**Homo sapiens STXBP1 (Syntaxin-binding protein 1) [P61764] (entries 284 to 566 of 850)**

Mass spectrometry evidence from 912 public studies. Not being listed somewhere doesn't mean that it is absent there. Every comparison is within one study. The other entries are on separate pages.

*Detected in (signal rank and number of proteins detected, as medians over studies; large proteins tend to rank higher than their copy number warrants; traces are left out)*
- interventricular septum | #2100 of 5400 (1 study)
- MDA-MB-231 cells | #2100 of 5300 (26 studies, middle half 1700 to 2500)
- colorectal cancer organoids | #2300 of 6200 (3 studies, 1100 to 4300)
- embryonic stem cells | #2400 of 6900 (5 studies, 1500 to 3400)
- KM12L4a cells | #2200 of 5600 (1 study)
- HUVEC-CS cells | #2200 of 5900 (1 study)
- H1299 cells | #2500 of 7300 (3 studies, 1200 to 4300)
- prostate cancer cells | #2900 of 9600 (1 study)
- blood outgrowth endothelial cells | #2700 of 8300 (1 study)
- limbal epithelial stem cells | #1900 of 4100 (1 study)
- heart | #1900 of 4200 (1 study)
- luminal progenitor cells | #2300 of 5800 (1 study)
- keratinocytes | #1900 of 4100 (4 studies, 1300 to 2300)
- melanoma tumor | #1500 of 2700 (1 study)
- SU.86.86 cells | #2600 of 7900 (1 study)
- renal proximal tubular epithelial cells (Homo sapiens with BK polyomavirus) | #2600 of 7500 (1 study)
- urothelial cells (Homo sapiens with BK polyomavirus) | #2600 of 7500 (1 study)
- HFF-1 cells (Homo sapiens with Human betaherpesvirus 5) | #2100 of 5100 (1 study)
- kidney endothelial cells | #2800 of 8500 (1 study)
- DKFZ-BT40 cells | #2300 of 5600 (1 study)
- NCH82 cells | #1500 of 2600 (1 study)
- BJ-5ta cells | #2400 of 6400 (1 study)
- cardiac endothelial cells | #2800 of 8400 (1 study)
- BLM cells | #2700 of 7700 (1 study)
- OECM-1 cells | #2500 of 6700 (1 study)
- hepatic stellate cells | #2400 of 6400 (1 study)
- T47D cells | #2300 of 5600 (3 studies, 1500 to 3100)
- HT-1080 cells | #2800 of 8200 (3 studies, 2100 to 4000)
- glioblastoma stem cells | #1800 of 3400 (1 study)
- right ventricle myocardium | #1600 of 2600 (1 study)
- myoblasts | #1800 of 3400 (1 study)
- left ventricle myocardium | #1600 of 2700 (1 study)
- endothelial cells | #2000 of 4300 (1 study)
- ES-2 cells | #2200 of 4800 (1 study)
- HFF-1 cells (Homo sapiens with Monkeypox virus) | #1700 of 3000 (1 study)
- hTERT-BJ-5ta fibroblasts | #1500 of 2300 (1 study)
- HMy2.C1R cells | #2700 of 7700 (1 study)
- A2780 cells | #2700 of 7300 (3 studies, 1900 to 3200)
- skin-derived mast cells | #2000 of 4100 (1 study)
- lung endothelial cells | #2900 of 8500 (1 study)
- organotypic epidermis | #2600 of 6700 (1 study)
- breast tumor | #2100 of 4500 (4 studies, 1100 to 4600)
- MDA-MB-468 cells | #2600 of 6700 (3 studies, 2000 to 4200)
- HK-2 cells | #2100 of 4600 (2 studies, 1300 to 3000)
- skin | #2200 of 4700 (3 studies, 1400 to 3500)
- HMC3 cells | #2800 of 8100 (2 studies, 2800 to 2900)
- induced pluripotent stem cells | #2800 of 7800 (13 studies, middle half 2500 to 3500)
- PSN1 cells | #3000 of 8900 (1 study)
- SNU-423 cells | #2600 of 6600 (1 study)
- NCI-H929 cells | #2900 of 8500 (1 study)
- myoblasts (Homo sapiens with Zika virus) | #1800 of 3300 (1 study)
- NCI-H838 cells | #1800 of 3100 (1 study)
- VL-17A cells | #2500 of 6100 (1 study)
- low-grade serous ovarian cancer cells | #1800 of 3400 (1 study)
- DLD-1 cells | #2800 of 7800 (4 studies, 2400 to 4200)
- anterior lens capsule | #2400 of 5500 (1 study)
- SW1463 cells | #3000 of 8600 (1 study)
- ReN-derived astrocytes | #1500 of 2300 (1 study)
- liver endothelial cells | #3000 of 8400 (1 study)
- bladder cancer cell lines | #2200 of 4900 (1 study)
- stem cell-derived cardiomyocyte aggregates | #2000 of 4000 (1 study)
- testis | #2400 of 5700 (1 study)
- LNCaP AI cells | #2700 of 6700 (1 study)
- SW620 cells | #2700 of 6800 (3 studies, 2500 to 2800)
- A375 cells | #2500 of 6000 (12 studies, middle half 2300 to 2900)
- LGG275 astrocytoma cells | #2400 of 5300 (1 study)
- SUM159PT cells | #2500 of 5600 (3 studies, 1600 to 2500)
- KGN cells | #2200 of 4600 (2 studies, 2000 to 2400)
- HEK293 cells | #2800 of 7000 (33 studies, middle half 2400 to 3600)
- muscle-tendon tissue | #1800 of 3000 (1 study)
- Hs 578T cells | #2500 of 5600 (2 studies, 2100 to 2800)
- RD cells | #2900 of 7700 (2 studies, 2800 to 3000)
- Huh7 cells (Homo sapiens with SARS coronavirus) | #2700 of 6500 (1 study)
- lung adenocarcinoma cells | #2800 of 7100 (2 studies, 2200 to 3400)
- A375R cells | #2500 of 5600 (1 study)
- ventricular zone | #1700 of 2600 (1 study)
- iPSC-derived macrophages | #2400 of 5300 (3 studies, 1700 to 3400)
- trophoblast stem cells | #2400 of 5200 (2 studies, 2300 to 2500)
- embryoid bodies | #2800 of 7200 (1 study)
- bile duct | #2300 of 4600 (1 study)
- Flp-In 293 cells | #3000 of 7700 (1 study)
- PC-3 and PC-3M cells | #1700 of 2600 (1 study)
- podocytes | #1800 of 2900 (1 study)
- U-937 cells | #2600 of 5800 (5 studies, 1900 to 3600)
- DU145 cells | #2700 of 6200 (2 studies, 2100 to 3300)
- coronary artery endothelial cells | #2200 of 3900 (4 studies, 1400 to 3000)
- iPSC-derived endothelial cells | #2800 of 6700 (1 study)
- HSMM-C3 cells | #2200 of 4100 (1 study)
- cancer cell lines | #2900 of 6900 (2 studies, 2800 to 2900)
- cultured cancer cells | #3200 of 8300 (1 study)
- neural progenitor cells | #3000 of 7300 (3 studies, 1600 to 3100)
- SW480 and SW620 cells | #2100 of 3700 (1 study)
- OCI cells | #1800 of 2600 (1 study)
- HMEC-1 cells | #2000 of 3300 (1 study)
- LM2 cells | #3000 of 7400 (1 study)
- brain endothelial cells | #3200 of 8500 (1 study)
- PC-3 cells | #2900 of 6600 (8 studies, middle half 2800 to 3400)
- gastric cancer cell lines | #3100 of 7500 (1 study)
- LNCaP cells | #2800 of 6400 (4 studies, 2500 to 3700)
- aortic endothelial cells | #3300 of 8600 (1 study)
- Ramos cells | #2900 of 6700 (2 studies, 2400 to 3400)
- A549-hACE2 cells | #2900 of 6700 (1 study)
- choroid plexus organoids | #2800 of 6300 (1 study)
- HEK293T cells | #2800 of 6000 (30 studies, middle half 2300 to 3100)
- N/TERT keratinocytes | #2500 of 4700 (1 study)
- tumor pericytes | #2700 of 5600 (1 study)
- trophectoderm stem cells | #2000 of 3000 (1 study)
- A549-hACE2 cells (Homo sapiens with Severe acute respiratory syndrome coronavirus 2) | #3000 of 6700 (1 study)
- QH cells | #2200 of 3500 (1 study)
- HCT116 cells | #2800 of 6000 (23 studies, middle half 2400 to 3300)
- aortic valve | #2200 of 3800 (1 study)
- lentoid bodies | #3400 of 8700 (1 study)
- olfactory mucosa | #2100 of 3300 (1 study)
- A549 cells (Homo sapiens with Severe acute respiratory syndrome coronavirus 2) | #2600 of 5200 (2 studies, 2000 to 3300)
- umbilical vein endothelial cells | #2700 of 5600 (4 studies, 1800 to 3700)
- bronchoalveolar lavage fluid | #2500 of 4600 (1 study)
- skin tumor | #2900 of 6500 (1 study)
- iPSC-derived cardiomyocyte differentiation culture | #2400 of 4400 (1 study)
- MIA PaCa-2 cells | #2900 of 6100 (8 studies, middle half 2300 to 3300)
- HCT-15 cells | #2700 of 5400 (1 study)
- cartilage chondrocytes | #2100 of 3100 (1 study)
- BT40 cells | #2500 of 4600 (1 study)
- kidney tubulointerstitium | #3100 of 6800 (1 study)
- occipital artery | #2400 of 4200 (1 study)
- transplanted colon organoids | #2600 of 4700 (1 study)
- esophagus | #2900 of 6000 (1 study)
- SK-OV-3 cells | #2600 of 4900 (2 studies, 2400 to 2800)
- RPMI-8226 cells | #3000 of 6200 (2 studies, 2600 to 3400)
- A549 cells | #3100 of 6900 (21 studies, middle half 2800 to 3600)
- carotid atherosclerotic plaque | #2500 of 4400 (1 study)
- 3D bone model | #2200 of 3300 (1 study)
- IGROV1 cells | #2700 of 5200 (1 study)
- H4 neuroglioma cells | #2200 of 3500 (1 study)
- breast | #3100 of 6600 (2 studies, 2500 to 3700)
- BT-474 cells | #2900 of 5800 (4 studies, 1700 to 3000)
- LPS141 cells | #3100 of 6600 (1 study)
- U1 cells (Homo sapiens with Human immunodeficiency virus 1) | #3100 of 6400 (1 study)
- Huh7 cells | #3300 of 7500 (8 studies, middle half 2600 to 4200)
- MCF-7 cells | #3300 of 7300 (14 studies, middle half 2800 to 3500)
- mammary epithelial and breast cancer cell lines | #2500 of 4300 (1 study)
- KURAMOCHI cells | #2700 of 5100 (1 study)
- meibomian gland carcinoma cells | #2400 of 3800 (1 study)
- thyroid gland | #2500 of 4100 (2 studies, 2400 to 2600)
- LOUCY cells | #2300 of 3600 (1 study)
- K562 cells | #3200 of 7000 (17 studies, middle half 2600 to 3900)
- MCF10A cells | #3300 of 7400 (3 studies, 1900 to 3900)
- QBI-293 cells | #3200 of 7000 (1 study)
- HT-29 cells | #3600 of 8300 (4 studies, 2400 to 4100)
- lymphoma cell lines | #3700 of 9100 (1 study)
- CD8+ CAR-T cells | #3100 of 6400 (1 study)
- microglia | #3300 of 7200 (1 study)
- colon mucosa | #2700 of 4900 (1 study)
- HBEC3-KT cells | #2700 of 4600 (1 study)
- honeycomb cyst airway | #2300 of 3500 (1 study)
- A549-ACE2 cells (Homo sapiens with Severe acute respiratory syndrome coronavirus 2) | #3100 of 6000 (2 studies, 2500 to 3600)
- T-REx-293 cells | #3300 of 7100 (2 studies, 3000 to 3600)
- iPSC-derived microglia | #3200 of 6700 (2 studies, 2800 to 3700)
- dermal microvascular endothelial cells | #3200 of 6700 (2 studies, 2700 to 3800)
- BT-20 cells | #3600 of 8100 (1 study)
- iPSC-derived myoblasts | #3000 of 5700 (1 study)
- pelvis bone marrow | #2900 of 5500 (1 study)
- Panc 10.05 cells | #3000 of 5500 (1 study)
- MFM223 and MDA-MB-231 cells | #3300 of 6900 (1 study)
- SCC13 cells | #2600 of 4400 (1 study)
- pericytes | #3200 of 6500 (1 study)
- MCF7 and T47D cells | #3400 of 7400 (1 study)
- OVCAR-8 cells | #3200 of 6300 (2 studies, 3100 to 3300)
- bone marrow mesenchymal progenitor cells | #2400 of 3500 (1 study)
- MM.1S cells | #3400 of 7000 (3 studies, 2900 to 4400)
- U2OS cells | #3400 of 7000 (10 studies, middle half 3200 to 3500)
- pancreatic duct-like organoids | #2500 of 3900 (1 study)
- A549-ACE2 cells | #3100 of 6000 (2 studies, 2600 to 3700)
- liver | #3400 of 7000 (3 studies, 2800 to 4700)
- CD4+ CAR-T cells | #2900 of 5100 (1 study)
- HEK293A cells | #2700 of 4400 (1 study)
- granulosa cells | #2900 of 5200 (2 studies, 2700 to 3200)
- oral squamous cell carcinoma | #2700 of 4600 (1 study)
- skin organoid epidermis | #3400 of 7100 (1 study)
- patient-derived tumoroids | #3300 of 6600 (1 study)
- colon cancer cells | #3200 of 6100 (1 study)
- femoral artery | #2500 of 3600 (1 study)
- HepG2 cells | #3600 of 7800 (7 studies, 710 to 5600)
- H9 embryonic stem cells | #2800 of 4600 (1 study)
- U251 cells | #3400 of 6600 (2 studies, 2700 to 4000)
- kidney | #3100 of 5400 (2 studies, 2800 to 3300)
- A549 cells (Homo sapiens with Influenza A virus) | #3800 of 8600 (3 studies, 2500 to 4000)
- EBC-1 cells | #3500 of 7100 (1 study)
- colon | #2800 of 4400 (3 studies, 320 to 3500)
- JHOC-5 cells | #3500 of 6900 (2 studies)
- Flp-In T-REx 293 cells | #3800 of 8300 (1 study)
- KBM-7 cells | #3700 of 7500 (1 study)
- SW1990 cells | #3500 of 7000 (1 study)
- colorectal tumor | #4300 of 10000 (1 study)
- ovarian tumor | #3700 of 7300 (3 studies, 3300 to 4000)
- SNU-387 cells | #3400 of 6300 (2 studies, 3300 to 3600)
- NCI-H1568 cells | #3700 of 7200 (1 study)
- pericytes (Homo sapiens with Human immunodeficiency virus 1 with Severe acute respiratory syndrome coronavirus 2) | #3500 of 6500 (1 study)
- endothelial colony forming cells | #4000 of 8300 (1 study)
- RCC4 cells | #3500 of 6300 (1 study)
- THP-1 macrophages | #3500 of 6300 (2 studies, 2800 to 4100)
- CD34+ hematopoietic stem/progenitor cells | #3700 of 7000 (1 study)
- right atrial appendage | #2800 of 3900 (1 study)
- A-498 cells | #3800 of 7400 (1 study)
- SK-MEL-147 cells | #3900 of 8000 (1 study)
- kidney cortex | #3500 of 6200 (1 study)
- NCI-H1975 cells | #3900 of 7900 (1 study)
- HPNE cells | #3100 of 4900 (1 study)
- metastatic pancreatic ductal adenocarcinoma tumor | #3700 of 7000 (1 study)
- lung tumor | #3600 of 6600 (3 studies, 2800 to 3900)
- soleus muscle | #3400 of 5800 (1 study)
- pericytes (Homo sapiens with Severe acute respiratory syndrome coronavirus 2) | #3600 of 6500 (1 study)
- MOLT-4 cells | #3400 of 5600 (2 studies, 3300 to 3400)
- HCCLM3 cells | #3400 of 5800 (1 study)
- 22Rv1 cells | #3400 of 5600 (6 studies, 1900 to 4600)
- HEK293 Flp-In cells | #4200 of 8400 (1 study)
- iPSC-derived cardiomyocytes | #3700 of 6500 (3 studies, 3500 to 4000)
- Ewing sarcoma xenograft tumors (Homo sapiens with Mus musculus) | #3400 of 5600 (1 study)
- myotubes | #3200 of 4800 (1 study)
- A549-ACE2 cells (Homo sapiens with Severe acute respiratory syndrome-related coronavirus) | #3500 of 5700 (1 study)
- GP2d cells | #3700 of 6200 (1 study)
- sperm | #3300 of 5000 (3 studies, 2900 to 4300)
- KM12SM cells | #3800 of 6700 (1 study)
- 143B cells | #3200 of 4500 (1 study)
- Hep3B2.1-7 cells | #3800 of 6600 (1 study)
- 2-cell embryo | #3700 of 6100 (1 study)
- NCI-H2030 cells | #3700 of 6200 (1 study)
- A549 cells (Homo sapiens with Human adenovirus C serotype 5) | #3600 of 5600 (1 study)
- UM-UC-3 cells | #3400 of 5200 (1 study)
- HEK293T cells (Homo sapiens with Severe acute respiratory syndrome coronavirus 2) | #3500 of 5200 (1 study)
- NT2-D1 cells | #3300 of 4800 (1 study)
- induced hepatocytes | #3700 of 5900 (1 study)
- N/TERT-1 keratinocytes | #4000 of 6900 (1 study)
- SKOV3-IP1 cells | #3900 of 6300 (1 study)
- AGS cells | #3600 of 5300 (3 studies, 2700 to 4600)
- vertebra bone marrow | #3600 of 5400 (1 study)
- CaOV3 cells | #3500 of 5000 (1 study)
- trophectoderm-like cells | #4600 of 8600 (1 study)
- intestinal organoid monolayers (Homo sapiens with microbial community) | #3900 of 6300 (1 study)
- AML cells | #4100 of 6600 (1 study)
- OVCAR-3 cells | #4700 of 8700 (2 studies, 4200 to 5200)
- MV4-11 cells | #4400 of 7400 (3 studies, 4000 to 4800)
- proximal tubular epithelial cells | #4100 of 6400 (1 study)
- pelvis | #3800 of 5400 (1 study)
- H441 cells | #4500 of 7600 (1 study)
- colon organoids | #4500 of 7500 (1 study)
- HPAC cells | #4100 of 6100 (1 study)
- peripheral blood mononuclear cells | #4200 of 6500 (2 studies, 4200 to 4300)
- THP-1 macrophages (Homo sapiens with Vaccinia virus) | #4500 of 7200 (1 study)
- OPM-2 cells | #4800 of 8100 (1 study)
- cardiac organoids | #4400 of 6600 (1 study)
- jejunal enteroids | #4400 of 6700 (1 study)
- Huh7 cells (Homo sapiens with MERS coronavirus) | #4500 of 6900 (1 study)
- LS1034 cells | #4800 of 7900 (1 study)
- 293T cells | #4800 of 7600 (1 study)
- 293T cells (Homo sapiens with Severe acute respiratory syndrome coronavirus 2) | #4800 of 7600 (1 study)
- HaCaT cells | #5300 of 9000 (2 studies, 4800 to 5800)
- iPSC-derived cardiac cells | #4700 of 6800 (1 study)
- T-ALL cells | #4900 of 7500 (1 study)
- A431 cells | #5200 of 7900 (1 study)
- Huh7 cells (Homo sapiens with Severe acute respiratory syndrome coronavirus 2) | #5100 of 7600 (1 study)
- JJN-3 cells | #5600 of 8400 (1 study)
- head and neck squamous cell carcinoma tumor | #6300 of 9200 (1 study)

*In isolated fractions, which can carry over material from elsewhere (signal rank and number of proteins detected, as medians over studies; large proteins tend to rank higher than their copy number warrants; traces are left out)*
- cerebral cortex, sarkosyl-insoluble fraction | #3 of 1800 (1 study)
- cerebral cortex, synaptoneurosomes | #11 of 5400 (1 study)
- brain, sarkosyl-insoluble fraction | #10 of 2500 (1 study)
- angular gyrus, Sarkosyl-soluble fraction | #19 of 4000 (1 study)
- cerebral cortex, synaptosomes | #9 of 840 (1 study)
- cerebral cortex, insoluble fraction | #12 of 1200 (1 study)
- parietal cortex, extracellular matrix | #9 of 590 (1 study)
- white matter, extracellular vesicles | #25 of 3500 (1 study)
- prefrontal cortex, large extracellular vesicles | #17 of 1100 (1 study)
- cerebral cortex, microvessels | #63 of 6100 (1 study)
- NB-EBC1 cells, plasma membrane | #59 of 5000 (1 study)
- substantia nigra, synaptosomes | #30 of 1100 (1 study)
- spinal cord, synaptoneurosomes | #75 of 5500 (1 study)
- iPSC-derived cortical neurons, insoluble fraction | #61 of 3200 (1 study)
- brain, extracellular vesicles | #53 of 2400 (2 studies, 6 to 100)
- frontal cortex, sarkosyl-insoluble fraction | #41 of 1400 (2 studies, 18 to 64)
- frontal cortex, high-speed pellet | #36 of 1100 (1 study)
- frontal cortex, aggregate-depleted supernatant | #43 of 1500 (1 study)
- frontal cortex, extracellular matrix | #33 of 900 (1 study)
- retina, lysis buffer extract | #96 of 4400 (1 study)
- prefrontal cortex, small extracellular vesicles | #33 of 510 (1 study)